Neddylation inhibitor MLN4924 versus vehicle in cysteine-starved human HEK293T cells: whole-proteome changes (1 to 214 of 858)

Human HEK293T cells were grown for 24 h in medium lacking cysteine, with either the neddylation inhibitor MLN4924 or DMSO vehicle. MLN4924 blocks the NEDD8-activating enzyme, so cullins cannot be neddylated and cullin-RING ubiquitin ligases are inactivated. Their substrates, which are normally sent to the proteasome, would be expected to build up. The study uses this to test which cysteine-responsive proteins, such as the substrate receptor LRRC58 and its target CDO1, depend on cullin-RING ligase activity.

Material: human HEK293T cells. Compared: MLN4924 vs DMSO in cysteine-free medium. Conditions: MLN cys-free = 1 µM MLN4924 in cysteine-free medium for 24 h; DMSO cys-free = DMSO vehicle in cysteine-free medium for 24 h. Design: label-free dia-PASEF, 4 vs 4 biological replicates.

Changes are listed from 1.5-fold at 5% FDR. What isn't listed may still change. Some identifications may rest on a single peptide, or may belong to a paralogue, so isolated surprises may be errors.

Of 6088 proteins tested, 540 were higher and 318 lower in “MLN cys-free” than in “DMSO cys-free”.

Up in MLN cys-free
Gene name	Description	Factor	Replicates agreeing	q
NFE2L2	Nuclear factor erythroid 2-related factor 2	13×	4/4	4e-05
CDC25A	M-phase inducer phosphatase 1	11×	4/4	7e-06
MRFAP1L1	MORF4 family-associated protein 1-like 1	8.8×	4/4	4e-06
S100P	Protein S100-P	8.6×	4/4	1e-05
CDKN1B	Cyclin-dependent kinase inhibitor 1B	7×	4/4	7e-06
MRFAP1	MORF4 family-associated protein 1	7×	4/4	6e-06
BEX2	Protein BEX2	6.6×	4/4	0.0008
EID1	EP300-interacting inhibitor of differentiation 1	6.5×	4/4	2e-06
HMOX1	Heme oxygenase 1	6.2×	4/4	4e-05
CDKN1A	Cyclin-dependent kinase inhibitor 1	5.5×	4/4	2e-05
SRXN1	Sulfiredoxin-1	5.2×	4/4	4e-06
MORF4L1	Mortality factor 4-like protein 1	5.2×	4/4	0.0003
KCTD20	BTB/POZ domain-containing protein KCTD20	5×	4/4	5e-06
WWTR1	WW domain-containing transcription regulator protein 1	4.9×	4/4	7e-06
SELENOS	Selenoprotein S	4.7×	4/4	0.003
NUSAP1	Nucleolar and spindle-associated protein 1	4.6×	4/4	5e-06
SKP2	S-phase kinase-associated protein 2	4.5×	4/4	0.05
CDC6	Cell division control protein 6 homolog	4.4×	4/4	2e-05
RNF187	E3 ubiquitin-protein ligase RNF187	4.4×	4/4	1e-05
CDC25B	M-phase inducer phosphatase 2	4.4×	4/4	0.004
HSBP1	Heat shock factor-binding protein 1	4.4×	4/4	4e-06
PCMTD2	Protein-L-isoaspartate O-methyltransferase domain-containing protein 2	4.3×	4/4	0.0004
LRRC41	Leucine-rich repeat-containing protein 41	4.1×	4/4	7e-05
CTNNB1	Catenin beta-1	4.1×	4/4	0.0009
MAFG	Transcription factor MafG	4.1×	4/4	9e-06
SHKBP1	SH3KBP1-binding protein 1	4×	4/4	0.0002
RAC1	Ras-related C3 botulinum toxin substrate 1	4×	4/4	0.004
BRK1	Protein BRICK1	4×	4/4	0.003
TCEAL8	Transcription elongation factor A protein-like 8	4×	4/4	6e-06
TROAP	Tastin	3.9×	4/4	6e-06
GCLM	Glutamate--cysteine ligase regulatory subunit	3.9×	4/4	5e-06
BAHD1	Bromo adjacent homology domain-containing 1 protein	3.8×	4/4	5e-05
GNG5	Guanine nucleotide-binding protein G(I)/G(S)/G(O) subunit gamma-5	3.8×	4/4	0.003
FIRRM	FIGNL1-interacting regulator of recombination and mitosis	3.8×	4/4	0.01
CDCA3	Cell division cycle-associated protein 3	3.7×	4/4	4e-06
CRY2	Cryptochrome-2	3.7×	4/4	0.001
EFHD1	EF-hand domain-containing protein D1	3.7×	4/4	9e-06
VDAC1	Non-selective voltage-gated ion channel VDAC1	3.7×	4/4	7e-06
CDKN2D	Cyclin-dependent kinase 4 inhibitor D	3.7×	4/4	0.0003
TRIM44	Tripartite motif-containing protein 44	3.6×	4/4	0.0002
PCYOX1L	Prenylcysteine oxidase 1-like	3.6×	3/3	0.01
ARL6IP1	ADP-ribosylation factor-like protein 6-interacting protein 1	3.5×	4/4	0.02
LDHAL6B	L-lactate dehydrogenase A-like 6B	3.5×	4/4	0.01
DCAF15	DDB1- and CUL4-associated factor 15	3.5×	4/4	0.003
SPRYD7	SPRY domain-containing protein 7	3.5×	4/4	0.001
ATF4	Cyclic AMP-dependent transcription factor ATF-4	3.4×	4/4	8e-05
MXI1	Max-interacting protein 1	3.4×	4/4	0.001
TFE3	Transcription factor E3	3.4×	4/4	0.0002
BTBD10	BTB/POZ domain-containing protein 10	3.4×	4/4	0.0002
GYG1	Glycogenin-1	3.3×	4/4	0.002
SREBF2	Sterol regulatory element-binding protein 2	3.3×	4/4	4e-05
BNIP3L	BCL2/adenovirus E1B 19 kDa protein-interacting protein 3-like	3.3×	4/4	0.003
VDAC2	Non-selective voltage-gated ion channel VDAC2	3.2×	4/4	2e-05
RASEF	Ras and EF-hand domain-containing protein	3.1×	4/4	2e-05
KCTD5	BTB/POZ domain-containing protein KCTD5	3.1×	4/4	4e-05
PPARGC1B	Peroxisome proliferator-activated receptor gamma coactivator 1-beta	3.1×	4/4	0.003
GNG10	Guanine nucleotide-binding protein G(I)/G(S)/G(O) subunit gamma-10	3.1×	4/4	0.001
AJUBA	LIM domain-containing protein ajuba	3.1×	4/4	7e-05
FAM133B	Protein FAM133B	3.1×	4/4	8e-05
TFDP2	Transcription factor Dp-2	3×	4/4	0.001
GNA13	Guanine nucleotide-binding protein subunit alpha-13	3×	4/4	0.01
POLGARF	POLG alternative reading frame	3×	4/4	0.0006
SOCS7	Suppressor of cytokine signaling 7	3×	4/4	0.03
TMED5	Transmembrane emp24 domain-containing protein 5	3×	4/4	0.006
KDM7A	Lysine-specific demethylase 7A	3×	4/4	0.002
DDB1	DNA damage-binding protein 1	2.9×	4/4	0.0005
KLF5	Krueppel-like factor 5	2.9×	4/4	0.0001
TJAP1	Tight junction-associated protein 1	2.9×	4/4	2e-05
AURKB	Aurora kinase B	2.9×	4/4	7e-05
MORF4L2	Mortality factor 4-like protein 2	2.9×	4/4	6e-06
VMA21	Vacuolar ATPase assembly integral membrane protein VMA21	2.9×	4/4	0.01
FBXO28	F-box only protein 28	2.9×	4/4	0.0002
AMBRA1	Activating molecule in BECN1-regulated autophagy protein 1	2.9×	4/4	1e-05
CCDC120	Coiled-coil domain-containing protein 120	2.8×	4/4	0.005
PPIC	Peptidyl-prolyl cis-trans isomerase C	2.8×	4/4	0.01
ETNK1	Ethanolamine kinase 1	2.8×	4/4	0.003
BACH1	Transcription regulator protein BACH1	2.8×	4/4	1e-05
RRM2	Ribonucleoside-diphosphate reductase subunit M2	2.8×	4/4	4e-05
MYLK	Myosin light chain kinase, smooth muscle	2.7×	3/3	0.007
CLSPN	Claspin	2.7×	4/4	8e-05
RBBP8	DNA endonuclease RBBP8	2.7×	4/4	7e-05
UFD1	Ubiquitin recognition factor in ER-associated degradation protein 1	2.7×	4/4	2e-05
RRM1	Ribonucleoside-diphosphate reductase large subunit	2.7×	4/4	0.003
RGPD5	RANBP2-like and GRIP domain-containing protein 5/6	2.7×	4/4	0.002
PPP4C	Serine/threonine-protein phosphatase 4 catalytic subunit	2.7×	4/4	0.0007
MED30	Mediator of RNA polymerase II transcription subunit 30	2.7×	4/4	0.03
E2F3	Transcription factor E2F3	2.7×	4/4	0.0001
UBE2R2	Ubiquitin-conjugating enzyme E2 R2	2.6×	4/4	2e-05
CISD1	CDGSH iron-sulfur domain-containing protein 1	2.6×	4/4	0.0002
EI24	Etoposide-induced protein 2.4 homolog	2.6×	4/4	0.009
MAPK8IP1	C-Jun-amino-terminal kinase-interacting protein 1	2.6×	4/4	0.02
RAC3	Ras-related C3 botulinum toxin substrate 3	2.6×	4/4	0.006
CDKN1C	Cyclin-dependent kinase inhibitor 1C	2.6×	4/4	0.0005
TACC3	Transforming acidic coiled-coil-containing protein 3	2.6×	4/4	7e-05
PLK1	Serine/threonine-protein kinase PLK1	2.6×	4/4	0.007
MTSS2	Protein MTSS 2	2.5×	4/4	0.0006
RPGRIP1L	Protein fantom	2.5×	4/4	7e-05
PSRC1	Proline/serine-rich coiled-coil protein 1	2.5×	4/4	2e-05
USP11	Ubiquitin carboxyl-terminal hydrolase 11	2.5×	4/4	0.0003
PPIG	Peptidyl-prolyl cis-trans isomerase G	2.5×	4/4	0.0003
RAB6A	Ras-related protein Rab-6A	2.5×	4/4	0.01
RHOB	Rho-related GTP-binding protein RhoB	2.5×	4/4	0.006
NCKAP5L	Nck-associated protein 5-like	2.5×	4/4	2e-05
CDC42	Cell division control protein 42 homolog	2.5×	4/4	0.003

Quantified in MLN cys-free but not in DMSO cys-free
Gene	Name	Replicates detected
ATG2B	Autophagy-related protein 2 homolog B	4/4
EID2	EP300-interacting inhibitor of differentiation 2	4/4
HIF1A	Hypoxia-inducible factor 1-alpha	4/4
MAP2	Microtubule-associated protein 2	4/4
CREBRF	CREB3 regulatory factor	4/4
RGPD8	RANBP2-like and GRIP domain-containing protein 8	4/4
RILPL2	RILP-like protein 2	4/4

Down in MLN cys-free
Gene	Protein	Factor	Replicates agreeing	q
TLN2	Talin-2	6×	2/2	0.007
AMOT	Angiomotin	5.3×	4/4	2e-06
LETM1	Mitochondrial proton/calcium exchanger protein	4.2×	4/4	0.03
COX6A1	Cytochrome c oxidase subunit 6A1, mitochondrial	4.1×	3/3	0.03
UQCC3	Ubiquinol-cytochrome-c reductase complex assembly factor 3	3.3×	4/4	0.002
DMD	Dystrophin	3.2×	4/4	0.001
MINDY2	Ubiquitin carboxyl-terminal hydrolase MINDY-2	3.2×	3/3	0.007
RDX	Radixin	3.1×	4/4	0.05
ROCK2	Rho-associated protein kinase 2	3.1×	4/4	0.05
SLC38A10	Solute carrier family 38 member 10	3.1×	4/4	0.03
MFAP3	Microfibril-associated glycoprotein 3	3.1×	4/4	0.003
STMN3	Stathmin-3	3×	3/3	0.0007
OBI1	ORC ubiquitin ligase 1	3×	4/4	1e-05
HIP1R	Huntingtin-interacting protein 1-related protein	3×	4/4	0.03
COG5	Conserved oligomeric Golgi complex subunit 5	2.9×	3/3	0.03
SRPK2	SRSF protein kinase 2	2.9×	4/4	0.01
RB1CC1	RB1-inducible coiled-coil protein 1	2.8×	4/4	0.04
SSBP3	Single-stranded DNA-binding protein 3	2.8×	4/4	0.0001
MRC2	C-type mannose receptor 2	2.7×	4/4	0.009
MSN	Moesin	2.6×	4/4	0.05
SDC1	Syndecan-1	2.6×	3/3	0.002
CD320	CD320 antigen	2.6×	4/4	0.002
ROCK1	Rho-associated protein kinase 1	2.6×	4/4	0.04
CHCHD10	Coiled-coil-helix-coiled-coil-helix domain-containing protein 10, mitochondrial	2.5×	4/4	8e-05
PAX2	Paired box protein Pax-2	2.5×	4/4	0.004
C11orf96	Uncharacterized protein C11orf96	2.5×	4/4	0.0002
CSPG5	Chondroitin sulfate proteoglycan 5	2.4×	3/3	0.002
RAD9A	Cell cycle checkpoint control protein RAD9A	2.4×	4/4	0.01
POU3F2	POU domain, class 3, transcription factor 2	2.4×	4/4	0.001
LAMB1	Laminin subunit beta-1	2.4×	4/4	0.02
PKIA	cAMP-dependent protein kinase inhibitor alpha	2.4×	4/4	0.01
AFG3L2	Mitochondrial inner membrane m-AAA protease component AFG3L2	2.4×	3/3	0.02
ATAD3A	ATPase family AAA domain-containing protein 3A	2.4×	4/4	0.01
TNIK	TRAF2 and NCK-interacting protein kinase	2.4×	4/4	0.009
ERBB2	Receptor tyrosine-protein kinase erbB-2	2.4×	4/4	0.03
SDHAF4	Succinate dehydrogenase assembly factor 4, mitochondrial	2.4×	4/4	7e-05
AGRN	Agrin	2.4×	3/3	0.005
MDK	Midkine	2.3×	4/4	0.0001
FOXP1	Forkhead box protein P1	2.3×	3/3	0.01
HIP1	Huntingtin-interacting protein 1	2.3×	4/4	0.03
ATRIP	ATR-interacting protein	2.3×	3/3	0.01
MSRB2	Methionine-R-sulfoxide reductase B2, mitochondrial	2.3×	4/4	7e-05
UNCX	Homeobox protein unc-4 homolog	2.3×	4/4	0.02
ALDH5A1	Succinate-semialdehyde dehydrogenase, mitochondrial	2.3×	3/3	0.03
FLOT2	Flotillin-2	2.2×	4/4	0.04
TGFBR3	Transforming growth factor beta receptor type 3	2.2×	4/4	0.005
STOML2	Stomatin-like protein 2, mitochondrial	2.2×	4/4	0.03
ATP6V1G2	V-type proton ATPase subunit G 2	2.2×	4/4	0.03
ATAD3B	ATPase family AAA domain-containing protein 3B	2.2×	4/4	0.02
SDC2	Syndecan-2	2.2×	4/4	0.0001
MMUT	Methylmalonyl-CoA mutase, mitochondrial	2.2×	4/4	0.02
VLDLR	Very low-density lipoprotein receptor	2.2×	4/4	0.01
ANK2	Ankyrin-2	2.2×	4/4	0.04
AHNAK2	Protein AHNAK2	2.2×	4/4	7e-05
CITED1	Cbp/p300-interacting transactivator 1	2.2×	4/4	0.003
IFI27L2	Interferon alpha-inducible protein 27-like protein 2	2.2×	3/3	0.04
GRIP1	Glutamate receptor-interacting protein 1	2.2×	4/4	0.01
SARS2	Serine--tRNA ligase, mitochondrial	2.2×	4/4	0.02
SLC25A24	Mitochondrial adenyl nucleotide antiporter SLC25A24	2.2×	4/4	0.03
PCIF1	mRNA (2'-O-methyladenosine-N(6)-)-methyltransferase	2.2×	4/4	0.002
COL6A1	Collagen alpha-1(VI) chain	2.1×	4/4	0.006
COLEC12	Collectin-12	2.1×	4/4	0.02
FOXP2	Forkhead box protein P2	2.1×	4/4	0.003
IGFBP2	Insulin-like growth factor-binding protein 2	2.1×	4/4	0.0004
EIF2S2	Eukaryotic translation initiation factor 2 subunit 2	2.1×	4/4	0.03
DNAJA3	DnaJ homolog subfamily A member 3, mitochondrial	2.1×	4/4	0.005
NRCAM	Neuronal cell adhesion molecule	2.1×	4/4	0.002
KIF5B	Kinesin-1 heavy chain	2.1×	4/4	0.05
GPR50	Melatonin-related receptor	2.1×	4/4	0.005
DLD	Dihydrolipoyl dehydrogenase, mitochondrial	2.1×	4/4	0.02
FOXC1	Forkhead box protein C1	2×	4/4	0.008
HSPH1	Heat shock protein 105 kDa	2×	4/4	0.04
PAG1	Phosphoprotein associated with glycosphingolipid-enriched microdomains 1	2×	4/4	0.005
CDC42BPB	Serine/threonine-protein kinase MRCK beta	2×	4/4	0.0009
MERTK	Tyrosine-protein kinase Mer	2×	4/4	0.03
IST1	IST1 homolog	2×	4/4	0.03
TRMT1L	tRNA (guanine(27)-N(2))-dimethyltransferase	2×	4/4	0.02
FAM135A	Protein FAM135A	2×	3/3	0.04
LRP1	Prolow-density lipoprotein receptor-related protein 1	2×	4/4	0.02
ZSCAN21	Zinc finger and SCAN domain-containing protein 21	2×	3/3	0.03
SSBP4	Single-stranded DNA-binding protein 4	2×	4/4	0.002
RNF213	E3 ubiquitin-protein ligase RNF213	2×	4/4	0.01
SATB2	DNA-binding protein SATB2	2×	4/4	0.002
ACY1	Aminoacylase-1	2×	3/3	0.04
ZFAND5	AN1-type zinc finger protein 5	2×	4/4	0.0007
ADGRL1	Adhesion G protein-coupled receptor L1	2×	4/4	0.004
NR3C2	Mineralocorticoid receptor	2×	4/4	0.01
LRIG1	Leucine-rich repeats and immunoglobulin-like domains protein 1	2×	4/4	0.03
ATAD1	Outer mitochondrial transmembrane helix translocase	2×	4/4	0.03
ALDH1L2	Mitochondrial 10-formyltetrahydrofolate dehydrogenase	2×	4/4	0.03
DDX19B	ATP-dependent RNA helicase DDX19B	2×	4/4	0.005
GFM1	Elongation factor G, mitochondrial	2×	4/4	0.03
RPGR	X-linked retinitis pigmentosa GTPase regulator	2×	3/3	0.03
SAMD11	Sterile alpha motif domain-containing protein 11	1.9×	3/3	0.03
NEK9	Serine/threonine-protein kinase Nek9	1.9×	4/4	0.006
UTP25	U3 small nucleolar RNA-associated protein 25 homolog	1.9×	4/4	0.02
ATP5F1A	ATP synthase F(1) complex subunit alpha, mitochondrial	1.9×	4/4	0.04
CCNT2	Cyclin-T2	1.9×	4/4	0.006
LTBP4	Latent-transforming growth factor beta-binding protein 4	1.9×	4/4	0.02
L3MBTL3	Lethal(3)malignant brain tumor-like protein 3	1.9×	3/3	0.01
EIF5B	Eukaryotic translation initiation factor 5B	1.9×	4/4	0.05
MRPS27	Small ribosomal subunit protein mS27	1.9×	4/4	0.05
SOX2	Transcription factor SOX-2	1.9×	4/4	0.003

Many of the proteins that rise are well-known cullin-RING ligase substrates: NRF2 (NFE2L2, held down by CUL3-KEAP1, along with its targets HMOX1 and SRXN1), the CDK inhibitors p27 (CDKN1B) and p21 (CDKN1A), CDC25A, beta-catenin, and HIF1A (a CUL2-VHL substrate), which is detected only with the drug. Proteasome inhibition with MG132 shares some of these rises, such as NFE2L2, CDC25A, HMOX1 and HIF1A, but it shifts many more proteins overall.